# I79_008638, Malate dehydrogenase, Cricetulus griseus

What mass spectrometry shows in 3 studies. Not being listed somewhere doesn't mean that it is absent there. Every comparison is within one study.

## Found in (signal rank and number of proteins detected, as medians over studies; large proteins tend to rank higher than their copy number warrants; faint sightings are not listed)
- CHO cells [rank 29 of 1100 (1 study)]
- V79 cells [rank 110 of 2200 (1 study)]

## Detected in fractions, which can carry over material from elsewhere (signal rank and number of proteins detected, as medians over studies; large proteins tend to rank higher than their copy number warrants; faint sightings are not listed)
- CHO cells, subcellular fractions pooled [rank 260 of 4600 (1 study)]